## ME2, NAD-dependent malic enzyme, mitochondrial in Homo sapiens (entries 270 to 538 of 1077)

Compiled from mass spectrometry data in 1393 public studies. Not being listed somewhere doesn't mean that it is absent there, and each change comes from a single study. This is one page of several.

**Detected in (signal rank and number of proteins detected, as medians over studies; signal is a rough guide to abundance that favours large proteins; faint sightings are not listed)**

EOL-1 cells | no. 970 of 5900 (1 study)
astrocytes | no. 810 of 4000 (3 studies, 550 to 950)
regulatory T cells | no. 710 of 3100 (1 study)
colon | no. 840 of 4300 (9 studies, middle half 680 to 980)
P12-ICHIKAWA cells | no. 740 of 3300 (1 study)
skin tumor | no. 1000 of 6500 (1 study)
hESC-derived organoids | no. 1100 of 7200 (1 study)
H1792 cells | no. 700 of 2900 (1 study)
THP-1 cells (Homo sapiens with Mycobacterium marinum) | no. 710 of 3100 (1 study)
B cells | no. 700 of 2900 (3 studies, 580 to 1200)
naive T cells | no. 950 of 5400 (1 study)
iPSC-derived cardiac cells | no. 1100 of 6800 (1 study)
bone marrow leukemic blasts | no. 610 of 2200 (1 study)
placenta barrier model | no. 1100 of 7000 (1 study)
intermediate monocytes | no. 840 of 4100 (1 study)
SK-MEL-2 cells | no. 1100 of 6600 (1 study)
NCI-H2030 cells | no. 980 of 5600 (2 studies, 910 to 1100)
skull | no. 850 of 4200 (2 studies, 590 to 1100)
A431 cells | no. 1000 of 6200 (4 studies, 890 to 1400)
lung tumor | no. 900 of 4700 (5 studies, 600 to 1400)
JJN-3 cells | no. 1200 of 8400 (1 study)
frontal cortex | no. 800 of 3700 (5 studies, 660 to 1500)
CD8+ T cells | no. 670 of 2600 (3 studies, 350 to 750)
pericytes (Homo sapiens with Human immunodeficiency virus 1 with Severe acute respiratory syndrome coronavirus 2) | no. 1100 of 6500 (1 study)
duodenum | no. 480 of 1300 (2 studies, 390 to 570)
Calu-3 cells (Homo sapiens with Severe acute respiratory syndrome coronavirus 2) | no. 1100 of 7400 (4 studies, 610 to 1700)
NT2 cells | no. 1000 of 6100 (2 studies)
cerebral organoids | no. 970 of 5400 (9 studies, middle half 880 to 1100)
brainstem organoids | no. 730 of 3000 (1 study)
H4 cells | no. 960 of 5100 (1 study)
HFFF-TERT fibroblasts (Homo sapiens with Human betaherpesvirus 5) | no. 1100 of 7000 (2 studies, 810 to 1400)
Flp-In T-REx 293 cells | no. 1200 of 8300 (1 study)
BPH1 cells | no. 530 of 1600 (1 study)
lung endothelial cells | no. 1200 of 8500 (1 study)
VM-Cub-1 cells | no. 660 of 2400 (1 study)
pancreatic tumor | no. 1200 of 7600 (3 studies, 870 to 2300)
MEL202 R625G-DEG cells | no. 1200 of 7900 (1 study)
kidney tubular epithelial cells | no. 1300 of 9200 (1 study)
MDA-MB-435 cells | no. 610 of 2000 (1 study)
NBL-S cells | no. 840 of 3900 (1 study)
SNU-C5 cells | no. 1200 of 8000 (1 study)
pericytes (Homo sapiens with Severe acute respiratory syndrome coronavirus 2) | no. 1100 of 6500 (1 study)
liver sinusoidal endothelial cells | no. 1100 of 6800 (1 study)
high-grade glioma | no. 800 of 3500 (2 studies, 680 to 920)
heart | no. 710 of 2800 (5 studies, 540 to 950)
cortical plate | no. 690 of 2600 (1 study)
small intestine epithelium | no. 400 of 890 (1 study)
cancer cell lines | no. 1100 of 6900 (2 studies, 900 to 1400)
pancreatic neuroendocrine neoplasm | no. 1100 of 7000 (1 study)
brain endothelial cells | no. 1300 of 8500 (1 study)
MDA-MB-468 cells | no. 1000 of 5600 (5 studies, 710 to 2000)
induced pluripotent stem cells | no. 1100 of 7000 (20 studies, middle half 860 to 1400)
colorectal tumor | no. 870 of 4000 (5 studies, 500 to 1400)
U2OS cells | no. 950 of 4800 (20 studies, middle half 760 to 1000)
dermal microvascular endothelial cells | no. 1100 of 6700 (2 studies, 850 to 1400)
brain | no. 940 of 4700 (5 studies, 460 to 1200)
glioblastoma stem cells | no. 750 of 2900 (2 studies, 400 to 1100)
A549 cells (Homo sapiens with Influenza B virus) | no. 1000 of 5300 (1 study)
SF188 cells | no. 730 of 2800 (1 study)
T24 cells | no. 1000 of 5700 (3 studies, 900 to 1200)
kidney endothelial cells | no. 1300 of 8500 (1 study)
K029A cells | no. 1100 of 6600 (1 study)
cerebral cortex | no. 1000 of 5500 (5 studies, 610 to 1500)
HEK293 cells | no. 1000 of 5500 (51 studies, middle half 760 to 1400)
IMR-32 cells | no. 790 of 3200 (1 study)
KG-1a cells | no. 1100 of 6000 (1 study)
CA1 region of hippocampus | no. 1000 of 5300 (1 study)
Ewing sarcoma cells | no. 1200 of 7300 (1 study)
Huh7 cells | no. 1200 of 7300 (10 studies, middle half 990 to 1500)
naive B cells | no. 810 of 3300 (2 studies, 720 to 900)
Hep3B2.1-7 cells | no. 1100 of 6600 (1 study)
LOUCY cells | no. 860 of 3600 (1 study)
double-positive cells | no. 1100 of 5800 (1 study)
SNU-423 cells | no. 1200 of 6600 (1 study)
ascending colon | no. 680 of 2300 (1 study)
cardiac endothelial cells | no. 1300 of 8400 (1 study)
endothelial cells | no. 950 of 4300 (1 study)
gastric cancer cell lines | no. 1200 of 7500 (1 study)
RPMI-8226 cells | no. 1000 of 4900 (3 studies, 430 to 1100)
hepatocyte-like cells | no. 830 of 3300 (1 study)
T2 cells | no. 990 of 4700 (1 study)
A549-hACE2 cells (Homo sapiens with Severe acute respiratory syndrome coronavirus 2) | no. 1200 of 6700 (1 study)
metastatic tumor | no. 660 of 2100 (1 study)
A549-hACE2 cells | no. 1200 of 6700 (1 study)
iPSC-derived cardiomyocytes | no. 990 of 4600 (8 studies, middle half 700 to 1300)
liver endothelial cells | no. 1300 of 8400 (1 study)
SUM159PT cells | no. 1100 of 5600 (5 studies, 690 to 1500)
QBI-293 cells | no. 1200 of 7000 (1 study)
ALL-SIL cells | no. 840 of 3300 (1 study)
MRC-5 cells | no. 1100 of 5900 (1 study)
ReN-derived astrocytes | no. 710 of 2300 (1 study)
SK-BR-3 cells | no. 1100 of 5600 (1 study)
cardiac microtissue | no. 850 of 3300 (1 study)
HUVEC | no. 1200 of 6000 (7 studies, 950 to 1500)
soleus muscle | no. 1000 of 4700 (2 studies, 920 to 1100)
neurons | no. 1100 of 5800 (1 study)
A549 cells (Homo sapiens with Influenza A virus) | no. 1300 of 7100 (4 studies, 1000 to 1400)
HCCLM3 cells | no. 1100 of 5800 (1 study)
umbilical cord blood | no. 700 of 2200 (1 study)
293T cells (Homo sapiens with Severe acute respiratory syndrome coronavirus 2) | no. 1300 of 7600 (1 study)
endometrium | no. 940 of 4000 (1 study)
ES-2 cells | no. 1000 of 4800 (1 study)
aortic endothelial cells | no. 1200 of 6100 (2 studies, 1100 to 1200)
MOLM-13 cells | no. 1000 of 4800 (4 studies, 750 to 1300)
BT-549 cells | no. 1200 of 5900 (4 studies, 390 to 1500)
SK-N-SH cells (Homo sapiens with Japanese encephalitis virus) | no. 850 of 3200 (1 study)
PEER cells | no. 880 of 3400 (1 study)
SK-N-SH cells (Homo sapiens with West Nile virus) | no. 850 of 3200 (1 study)
prefrontal cortex | no. 1100 of 5100 (2 studies, 800 to 1300)
Merkel cell carcinoma xenograft tumor (Homo sapiens with Mus musculus) | no. 1600 of 11000 (1 study)
blood outgrowth endothelial cells | no. 1400 of 8300 (1 study)
A673 cells | no. 1200 of 5900 (2 studies, 830 to 1500)
SU.86.86 cells | no. 1400 of 7900 (1 study)
RH36 cells | no. 990 of 4300 (1 study)
KM12SM cells | no. 1200 of 6700 (1 study)
coronary artery endothelial cells | no. 960 of 3900 (4 studies, 650 to 1300)
melanoma | no. 1300 of 7300 (3 studies, 450 to 1600)
cerebellum | no. 940 of 3700 (5 studies, 630 to 1900)
293T cells | no. 1100 of 5400 (2 studies, 990 to 1300)
HEK293T cells | no. 1100 of 5200 (45 studies, middle half 940 to 1500)
BJ fibroblasts | no. 770 of 2500 (1 study)
SKOV3-IP1 cells | no. 1200 of 6300 (1 study)
colorectal cancer organoids | no. 1000 of 4600 (4 studies, 480 to 2100)
pancreatic cancer cell lines | no. 910 of 3500 (1 study)
SD-1 cells | no. 1200 of 5700 (1 study)
pancreatic stellate cells | no. 1000 of 4200 (1 study)
MelJuSo cells | no. 1100 of 5000 (2 studies, 770 to 1400)
OVSAHO cells | no. 1100 of 5000 (1 study)
SK-OV-3 cells | no. 1000 of 4400 (4 studies, 570 to 1800)
adipocytes | no. 950 of 3700 (2 studies, 440 to 1400)
KYSE-270 cells | no. 1400 of 8300 (1 study)
bronchoalveolar lavage fluid | no. 890 of 3200 (2 studies, 530 to 1200)
HFFF2 cells | no. 1300 of 6700 (1 study)
brain organoids (Homo sapiens with Oropouche virus) | no. 1100 of 5200 (1 study)
DKFZ-BT40 cells | no. 1200 of 5600 (1 study)
QH cells | no. 940 of 3500 (1 study)
pancreatic duct-like organoids | no. 1100 of 5200 (2 studies, 1100 to 1200)
glioblastoma primary cells | no. 890 of 3200 (1 study)
intestinal organoid monolayers (Homo sapiens with microbial community) | no. 1300 of 6300 (1 study)
gingival epithelial cells | no. 540 of 1100 (1 study)
NB4 cells | no. 1100 of 4900 (2 studies, 770 to 1500)
MRC-5 cells (Homo sapiens with Simian adenovirus Y25 with Severe acute respiratory syndrome coronavirus 2) | no. 1200 of 5900 (1 study)
adrenal gland | no. 1300 of 6300 (3 studies, 1200 to 1800)
glioblastoma tumor | no. 900 of 3100 (1 study)
thymus | no. 890 of 3100 (1 study)
colon cancer cells | no. 1300 of 6100 (1 study)
HCT116 cells | no. 1200 of 5300 (33 studies, middle half 860 to 1400)
HGEK-16 gingival keratinocytes | no. 890 of 3100 (1 study)
low-grade serous ovarian carcinoma cell lines | no. 1200 of 5500 (1 study)
CCRF-CEM cells | no. 980 of 3600 (1 study)
skeletal muscle myotubes | no. 950 of 3400 (2 studies, 740 to 1200)
A549 cells | no. 1300 of 6300 (27 studies, middle half 950 to 1500)
synovial fibroblasts | no. 1300 of 6000 (1 study)
exocrine pancreas | no. 1200 of 5800 (2 studies, 1200 to 1300)
skin-derived mast cells | no. 1000 of 4100 (1 study)
monocyte-derived dendritic cells | no. 750 of 2100 (1 study)
HMC3 cells | no. 1500 of 8100 (2 studies, 1200 to 1700)
limbal epithelial stem cells | no. 1000 of 4100 (1 study)
rectal cancer | no. 1000 of 4000 (1 study)
Ewing sarcoma xenograft tumors (Homo sapiens with Mus musculus) | no. 1200 of 5600 (1 study)
brain microvascular endothelial cells | no. 1100 of 4900 (5 studies, 850 to 1200)
iPSC-derived podocytes | no. 960 of 3400 (1 study)
MUTZ-3 cells | no. 1100 of 4200 (1 study)
HSB-2 cells | no. 960 of 3300 (1 study)
HEK293T cells (Homo sapiens with Severe acute respiratory syndrome coronavirus 2) | no. 1200 of 5200 (1 study)
breast tumor | no. 1000 of 3700 (8 studies, middle half 790 to 1200)
dentate gyrus | no. 1200 of 4900 (1 study)
bone marrow mesenchymal stromal cells | no. 1200 of 4800 (2 studies, 1100 to 1200)
H292 cells | no. 680 of 1700 (1 study)
hippocampus | no. 1100 of 4100 (4 studies, 950 to 1300)
dermal lymphatic endothelial cells | no. 1100 of 4600 (1 study)
colorectal adenoma | no. 1200 of 5200 (2 studies, 910 to 1500)
SK-N-BE(2) cells | no. 1400 of 6600 (2 studies, 1300 to 1400)
KCNR cells | no. 1600 of 8700 (1 study)
iPSC-derived cardioids | no. 1100 of 4600 (1 study)
cancer-associated fibroblasts | no. 1400 of 6700 (2 studies, 1200 to 1600)
CuFi-5 cells | no. 1000 of 3700 (1 study)
SK-N-SH cells (Homo sapiens with Severe acute respiratory syndrome coronavirus 2) | no. 1200 of 4600 (1 study)
liver spheroids | no. 1000 of 3600 (2 studies, 710 to 1300)
carotid atherosclerotic plaque | no. 930 of 3000 (2 studies, 920 to 940)
HepaRG cells | no. 800 of 2200 (3 studies, 790 to 950)
MAST109 cells | no. 1600 of 8700 (1 study)
SK-MEL-147 cells | no. 1500 of 8000 (1 study)
colon submucosa/wall | no. 940 of 3000 (1 study)
fibroblasts (Homo sapiens with Human betaherpesvirus 5) | no. 1400 of 6900 (1 study)
iPSC-derived endothelial cells | no. 1400 of 6700 (1 study)
nasal mucosa | no. 1100 of 4000 (1 study)
HaCaT cells | no. 1100 of 3900 (7 studies, 770 to 1600)
HFF-1 cells (Homo sapiens with Human betaherpesvirus 5) | no. 1200 of 5100 (1 study)
1321N1 cells | no. 1800 of 11000 (1 study)
sensorimotor cortex | no. 980 of 3200 (1 study)
medulla oblongata | no. 940 of 2900 (1 study)
HGEK-16 gingival keratinocytes (Homo sapiens with Aggregatibacter aphrophilus with Aggregatibacter actinomycetemcomitans) | no. 1000 of 3300 (1 study)
iPSC-derived myoblasts | no. 1300 of 5700 (1 study)
perirhinal cortex | no. 1200 of 4900 (1 study)
gingival crevicular fluid (Homo sapiens with microbial community) | no. 860 of 2500 (1 study)
Panc-1 cells | no. 1300 of 5900 (7 studies, 370 to 1800)
Purkinje cells | no. 1000 of 3400 (1 study)
BE(2)-C cells | no. 1300 of 5400 (2 studies, 1200 to 1400)
cholangiocytes | no. 1500 of 7500 (1 study)
stem cell-derived cardiomyocyte aggregates | no. 1100 of 4000 (1 study)
SUP-T1 cells | no. 920 of 2700 (2 studies, 850 to 980)
skin organoid epidermis | no. 1500 of 7100 (1 study)
SU-DIPGXIII cells | no. 900 of 2600 (1 study)
HPNE cells | no. 1200 of 4900 (1 study)
KMS-34 cells | no. 1200 of 4700 (1 study)
Mast97 cells | no. 1700 of 8700 (1 study)
thoracic aorta | no. 1500 of 6800 (1 study)
HGEK-16 gingival keratinocytes (Homo sapiens with Aggregatibacter aphrophilus) | no. 1000 of 3300 (1 study)
Huh7 xenograft tumor (Homo sapiens with Mus musculus) | no. 1200 of 4400 (1 study)
thyroid gland | no. 1100 of 4000 (3 studies, 920 to 1500)
entorhinal cortex | no. 1200 of 4800 (1 study)
glioblastoma cells | no. 1100 of 3600 (7 studies, 740 to 1900)
brainstem | no. 1100 of 4000 (1 study)
NCI-H1975 cells | no. 1300 of 5500 (2 studies, 1300 to 1400)
Huh7 cells (Homo sapiens with Severe acute respiratory syndrome coronavirus 2) | no. 1400 of 5900 (2 studies, 1200 to 1600)
NUGC cells | no. 860 of 2200 (1 study)
ARPE-19 cells | no. 1500 of 6600 (2 studies, 1100 to 1900)
imBMEP-A cells | no. 1100 of 3500 (1 study)
WM-266-4 cells | no. 900 of 2500 (1 study)
A375 cells | no. 1400 of 5900 (14 studies, middle half 1300 to 1500)
epithelium overlying fibroblastic foci | no. 920 of 2500 (1 study)
gastric tumor stroma | no. 720 of 1500 (1 study)
HFF-1 cells | no. 1600 of 7200 (2 studies, 1500 to 1600)
cortical neurons | no. 850 of 2200 (1 study)
H9 embryonic stem cells | no. 1200 of 4600 (1 study)
SeAx cells | no. 1100 of 3500 (1 study)
hepatic progenitor cells | no. 1100 of 3400 (1 study)
U251 cells | no. 1400 of 5400 (3 studies, 1100 to 1700)
pancreatic islets | no. 1300 of 4700 (3 studies, 630 to 1600)
esophagus | no. 1400 of 5800 (3 studies, 1100 to 2300)
HSMM-C3 cells | no. 1200 of 4100 (1 study)
kidney | no. 1100 of 3600 (6 studies, 920 to 1700)
EA.hy926 cells | no. 1700 of 7900 (2 studies, 1500 to 1800)
HT-29 cells | no. 1600 of 7100 (6 studies, 1000 to 3100)
lentoid bodies | no. 1700 of 8700 (1 study)
tonsil | no. 1100 of 3600 (2 studies, 950 to 1300)
A431/CCKBR cells | no. 1100 of 3500 (1 study)
C-28/I2 cells | no. 1200 of 3800 (1 study)
HGEK-16 gingival keratinocytes (Homo sapiens with Aggregatibacter actinomycetemcomitans) | no. 1100 of 3300 (1 study)
BT40 cells | no. 1300 of 4600 (1 study)
NCI-H838 cells | no. 1100 of 3100 (1 study)
GAMG cells | no. 1600 of 7000 (2 studies, 1400 to 1800)
terminal ileum | no. 740 of 1500 (1 study)
IGROV1 cells | no. 1400 of 5200 (1 study)
tumor | no. 1500 of 6200 (1 study)
OKF6/TERT1 cells | no. 1200 of 4100 (1 study)
middle temporal gyrus | no. 1100 of 3200 (1 study)
SK-N-BE(2) cells (Homo sapiens with Human alphaherpesvirus 3) | no. 1400 of 5600 (1 study)
circulating osteoprogenitor cells | no. 1000 of 2900 (1 study)
HT-1080 cells | no. 1300 of 4600 (4 studies, 760 to 1700)
gingival fibroblasts (Homo sapiens with Human alphaherpesvirus 1) | no. 1400 of 5200 (1 study)
stem cell-derived islets | no. 1300 of 4700 (1 study)
AC16 cells | no. 1600 of 6500 (2 studies, 1500 to 1600)
bone marrow mesenchymal stem cells | no. 1400 of 5500 (2 studies, 1100 to 1800)
OCI cells | no. 1000 of 2900 (1 study)
pancreas | no. 1300 of 4500 (5 studies, 690 to 1600)
ovarian carcinoma | no. 1300 of 4400 (1 study)
ventricular zone | no. 990 of 2600 (1 study)
143B cells | no. 1300 of 4500 (1 study)
keratinocytes | no. 1200 of 4000 (5 studies, 1200 to 1400)
giant cell tumor of bone cells | no. 1600 of 7000 (1 study)
breast | no. 1500 of 5900 (3 studies, 1200 to 2200)
Huh1 cells | no. 1500 of 5900 (2 studies, 1200 to 1800)
H460 cells | no. 1400 of 4800 (2 studies, 840 to 1900)
proximal colon | no. 780 of 1600 (1 study)
hematopoietic stem cells | no. 1200 of 3500 (1 study)
HLE-B3 cells | no. 1400 of 4600 (1 study)
stem cell-derived cerebral organoids | no. 1500 of 5600 (1 study)